== SM 34:2;O2 ==

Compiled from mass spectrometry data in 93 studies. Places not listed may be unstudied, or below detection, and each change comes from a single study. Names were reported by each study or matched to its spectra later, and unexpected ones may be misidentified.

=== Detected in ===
• blood plasma (Homo sapiens)  10 studies
• liver (Mus musculus)  7 studies
• blood plasma (Mus musculus)  5 studies
• blood serum (Homo sapiens)  3 studies
• bone marrow-derived macrophages (Mus musculus)  3 studies
• heart (Mus musculus)  3 studies
• blood plasma (Rattus norvegicus)  3 studies
• breast cancer cell lines (Homo sapiens)  2 studies
• kidney cancer cell lines (Homo sapiens)  2 studies
• liver cancer cell lines (Homo sapiens)  2 studies
• prostate cancer cell lines (Homo sapiens)  2 studies
• stomach cancer cell lines (Homo sapiens)  2 studies
• thyroid cancer cells (Homo sapiens)  2 studies
• urinary tract cancer cells (Homo sapiens)  2 studies
• feces (Homo sapiens)  2 studies
• left ventricle (Homo sapiens)  2 studies
• MIA PaCa-2 cells (Homo sapiens)  2 studies
• C2C12 cells (Mus musculus)  2 studies
• ear skin (Mus musculus)  2 studies
• kidney (Mus musculus)  2 studies
• peritoneal macrophages (Mus musculus)  2 studies
• blood serum (Mus musculus)  2 studies
• cultured cells (Trypanosoma brucei brucei)  2 studies
• blood plasma (Bos taurus)  1 study
• uterine flush (Bos taurus)  1 study
• follicular fluid (Bos taurus)  1 study
• duodenum (Canis lupus familiaris)  1 study
• ileum (Canis lupus familiaris)  1 study
• colon (Canis lupus familiaris)  1 study
• rectum (Canis lupus familiaris)  1 study
• 17CM98 cells (Canis lupus familiaris)  1 study
• Abram cells (Canis lupus familiaris)  1 study
• Angus cells (Canis lupus familiaris)  1 study
• Bliley cells (Canis lupus familiaris)  1 study
• C2 cells (Canis lupus familiaris)  1 study
• CML10C2 cells (Canis lupus familiaris)  1 study
• CML6M cells (Canis lupus familiaris)  1 study
• CMT12 cells (Canis lupus familiaris)  1 study
• CMT27 cells (Canis lupus familiaris)  1 study
• CTAC cells (Canis lupus familiaris)  1 study
• Cindy-HSA cells (Canis lupus familiaris)  1 study
• D17 cells (Canis lupus familiaris)  1 study
• DH82 cells (Canis lupus familiaris)  1 study
• Den-HSA cells (Canis lupus familiaris)  1 study
• Gracie cells (Canis lupus familiaris)  1 study
• HMPOS cells (Canis lupus familiaris)  1 study
• Jones cells (Canis lupus familiaris)  1 study
• Kinsey cells (Canis lupus familiaris)  1 study
• McKinley cells (Canis lupus familiaris)  1 study
• Moresco cells (Canis lupus familiaris)  1 study
• Nike cells (Canis lupus familiaris)  1 study
• OS24 cells (Canis lupus familiaris)  1 study
• OSA8 cells (Canis lupus familiaris)  1 study
• PARKS cells (Canis lupus familiaris)  1 study
• SB cells (Canis lupus familiaris)  1 study
• STSA-1 cells (Canis lupus familiaris)  1 study
• Tyler1 cells (Canis lupus familiaris)  1 study
• Tyler2 cells (Canis lupus familiaris)  1 study
• Yamane cells (Canis lupus familiaris)  1 study
• whole body (Haemonchus contortus)  1 study
• autonomic ganglia cancer cell lines (Homo sapiens)  1 study
• biliary tract cancer cell lines (Homo sapiens)  1 study
• bone cancer cell lines (Homo sapiens)  1 study
• central nervous system cancer cell lines (Homo sapiens)  1 study
• endometrium cancer cell lines (Homo sapiens)  1 study
• haematopoietic and lymphoid cancer cell lines (Homo sapiens)  1 study
• large intestine cancer cell lines (Homo sapiens)  1 study
• lung cancer cell lines (Homo sapiens)  1 study
• esophagus cancer cell lines (Homo sapiens)  1 study
• ovary cancer cell lines (Homo sapiens)  1 study
• pancreas cancer cell lines (Homo sapiens)  1 study
• pleura cancer cell lines (Homo sapiens)  1 study
• salivary gland cancer cell lines (Homo sapiens)  1 study
• skin cancer cell lines (Homo sapiens)  1 study
• soft tissue cancer cell lines (Homo sapiens)  1 study
• upper aerodigestive tract cancer cell lines (Homo sapiens)  1 study
• HEK293 cells (Homo sapiens)  1 study
• SKOV3IP1 cells (Homo sapiens)  1 study
• urine (Homo sapiens)  1 study
• kidney (Homo sapiens)  1 study
• bronchoalveolar lavage fluid (Homo sapiens)  1 study
• AML cell lines (Homo sapiens)  1 study
• B-cell ALL cell lines (Homo sapiens)  1 study
• B-cell lymphoma cell lines (Homo sapiens)  1 study
• CML cell lines (Homo sapiens)  1 study
• Ewing sarcoma cell lines (Homo sapiens)  1 study
• T-cell ALL cell lines (Homo sapiens)  1 study
• T-cell lymphoma cell lines (Homo sapiens)  1 study
• bile duct cancer cell lines (Homo sapiens)  1 study
• chondrosarcoma cell lines (Homo sapiens)  1 study
• colorectal cancer cell lines (Homo sapiens)  1 study
• endometrial cancer cell lines (Homo sapiens)  1 study
• esophageal cancer cell lines (Homo sapiens)  1 study
• giant cell tumor cells (Homo sapiens)  1 study
• glioma cells (Homo sapiens)  1 study
• other leukemia cell lines (Homo sapiens)  1 study
• NSCLC cell lines (Homo sapiens)  1 study
• small cell lung cancer cells (Homo sapiens)  1 study
• Burkitt lymphoma cell lines (Homo sapiens)  1 study
• diffuse large B-cell lymphoma cell lines (Homo sapiens)  1 study
• Hodgkin lymphoma cell lines (Homo sapiens)  1 study
• medulloblastoma cell lines (Homo sapiens)  1 study
• melanoma cell lines (Homo sapiens)  1 study
• mesothelioma cell lines (Homo sapiens)  1 study
• multiple myeloma cells (Homo sapiens)  1 study
• neuroblastoma cell lines (Homo sapiens)  1 study
• osteosarcoma cell lines (Homo sapiens)  1 study
• ovarian cancer cell lines (Homo sapiens)  1 study
• pancreatic cancer cell lines (Homo sapiens)  1 study
• soft tissue sarcoma cells (Homo sapiens)  1 study
• upper aerodigestive cancer cells (Homo sapiens)  1 study
• K562 cells (Homo sapiens)  1 study
• tongue (Homo sapiens)  1 study
• Th17 cells (Homo sapiens)  1 study
• subcutaneous adipose tissue (Homo sapiens)  1 study
• visceral adipose tissue (Homo sapiens)  1 study
• jejunum lumen (Homo sapiens)  1 study
• liver (Homo sapiens)  1 study
• 22Rv1 cells (Homo sapiens)  1 study
• BE(2) cells (Homo sapiens)  1 study
• CHLA-122 cells (Homo sapiens)  1 study
• CHLA-15 cells (Homo sapiens)  1 study
• HCT116 cells (Homo sapiens)  1 study
• HepG2 cells (Homo sapiens)  1 study
• prostate cell lines (Homo sapiens)  1 study
• superior frontal grey matter (Homo sapiens)  1 study
• superior frontal white matter (Homo sapiens)  1 study
• superior parietal grey matter (Homo sapiens)  1 study
• superior parietal white matter (Homo sapiens)  1 study
• thyroid (Homo sapiens)  1 study
• A375 cells (Homo sapiens)  1 study
• HCT116 spheroids (Homo sapiens)  1 study
• HT-29 spheroids (Homo sapiens)  1 study
• aortic valve (Homo sapiens)  1 study
• PANC-1 cells (Homo sapiens)  1 study
• frontal cortex (Homo sapiens)  1 study
• blood (Homo sapiens)  1 study
• RCC4 cells (Homo sapiens)  1 study
• white adipose tissue (Homo sapiens)  1 study
• juvenile whole animal (Metacarcinus magister)  1 study
• adrenal gland (Mus musculus)  1 study
• brain (Mus musculus)  1 study
• brown adipose tissue (Mus musculus)  1 study
• eye (Mus musculus)  1 study
• skeletal muscle (Mus musculus)  1 study
• cecal contents (Mus musculus)  1 study
• proximal small intestine (Mus musculus)  1 study
• distal small intestine (Mus musculus)  1 study
• gastric antrum (Mus musculus)  1 study
• gastric corpus (Mus musculus)  1 study
• gastroesophageal junction (Mus musculus)  1 study
• retina (Mus musculus)  1 study
• macrophages (Mus musculus)  1 study
• lung airways (Mus musculus)  1 study
• blood serum (Mus musculus with Toxoplasma gondii)  1 study
• adipose tissue (Mus musculus)  1 study
• inguinal adipose tissue (Mus musculus)  1 study
• perigonadal adipose tissue (Mus musculus)  1 study
• lung (Mus musculus)  1 study
• liver tumor (Mus musculus)  1 study
• CD8+ T cells (Mus musculus)  1 study
• mPDAC1 cells (Mus musculus)  1 study
• pancreatic cancer cells (Mus musculus)  1 study
• cerebral cortex (Mus musculus)  1 study
• feces (Mus musculus)  1 study
• cultured cells (Mycoplasma mycoides)  1 study
• blood serum (Rattus norvegicus)  1 study
• hippocampus (Rattus norvegicus)  1 study
• cortex (Rattus norvegicus)  1 study
• hypothalamus (Rattus norvegicus)  1 study
• gastrocnemius muscle (Rattus norvegicus)  1 study
• skeletal muscle (vastus lateralis) (Rattus norvegicus)  1 study
• heart (Rattus norvegicus)  1 study
• kidney (Rattus norvegicus)  1 study
• adrenal gland (Rattus norvegicus)  1 study
• colon (Rattus norvegicus)  1 study
• spleen (Rattus norvegicus)  1 study
• ovary (Rattus norvegicus)  1 study
• lung (Rattus norvegicus)  1 study
• small intestine (Rattus norvegicus)  1 study
• liver (Rattus norvegicus)  1 study
• brown adipose tissue (Rattus norvegicus)  1 study
• white adipose tissue (Rattus norvegicus)  1 study
• vena cava (Rattus norvegicus)  1 study

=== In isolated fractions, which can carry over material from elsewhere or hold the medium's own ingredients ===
• culture medium (Cricetulus griseus)  1 study
• blood plasma, HDL (Homo sapiens)  1 study
• culture medium (Homo sapiens)  1 study
• frontal cortex, extracellular vesicles (Homo sapiens)  1 study
• gastric antrum, isolated glands (Mus musculus)  1 study
• gastric corpus, isolated glands (Mus musculus)  1 study
• endothelial cells, extracellular vesicles (Mus musculus)  1 study
• heart, mitochondria (Mus musculus)  1 study
• skeletal muscle, mitochondria (Mus musculus)  1 study

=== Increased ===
• ranolazine vs no ranolazine, in vemurafenib-resistant cells — human A375 melanoma cells — 2× (n=4)
• fibrotic vs mildly diseased section — tricuspid aortic valve tissue from female patients with fibro-calcific aortic valve disease — 4.3× (n=6)
• calcific vs mildly diseased section — tricuspid aortic valve tissue from female patients with fibro-calcific aortic valve disease — 5.4× (n=6)
• calcific vs mildly diseased section — tricuspid aortic valve tissue from male patients with fibro-calcific aortic valve disease — 2.6× (n=8)
• calcific vs mildly diseased section — bicuspid aortic valve tissue from female patients with fibro-calcific aortic valve disease — 4× (n=4)
• calcific vs mildly diseased section — bicuspid aortic valve tissue from male patients with fibro-calcific aortic valve disease — 2.8× (n=4)
• high-fat diet for 10 weeks vs chow diet, both in adult mice — blood plasma of male C57BL/6 mice — 1.6× (n=10)
• whole-body Gclc knockout vs wild type, both tamoxifen-treated — serum of adult mice — 1.6× (n=4)
• Spade vs wild type at 10 weeks — ear skin of mice at 10 weeks of age — 1.8× (n=3)
• myriocin vs no myriocin, both on cis unsaturated high-fat diet — liver of Ldlr-/- mice fed a high-fat diet — 1.7× (n=9)
• myriocin vs no myriocin, both on trans unsaturated high-fat diet — liver of Ldlr-/- mice fed a high-fat diet — 1.9× (n=9)
• focal segmental glomerulosclerosis vs healthy — human urine — 2.1× (n=9)
• minimal change disease vs healthy — human urine — 1.8× (n=10)

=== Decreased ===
• MMV688776 (0.5 µM, 5 h) vs DMSO — cultured bloodstream-form Trypanosoma brucei brucei strain 427 cells — 2× (n=3)
• MMV688796 (0.5 µM, 5 h) vs DMSO — cultured bloodstream-form Trypanosoma brucei brucei strain 427 cells — 1.7× (n=3)
• MMV688797 (0.5 µM, 5 h) vs DMSO — cultured bloodstream-form Trypanosoma brucei brucei strain 427 cells — 1.8× (n=4)
• alpha-eleostearic acid (50 uM, 24 h) vs vehicle, in RPMI — mouse pancreatic ductal adenocarcinoma mPDAC1 cells cultured in RPMI — 1.5× (n=3)
• 8 weeks of endurance training vs sedentary control — white adipose tissue of adult male F344 rats — 1.5× (n=5)

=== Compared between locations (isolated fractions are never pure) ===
• bone marrow-derived macrophages vs resident peritoneal macrophages — Mus musculus — 2.9× lower (n=6)
• liver vs kidney, both saline-treated — Mus musculus — 15× lower (n=5)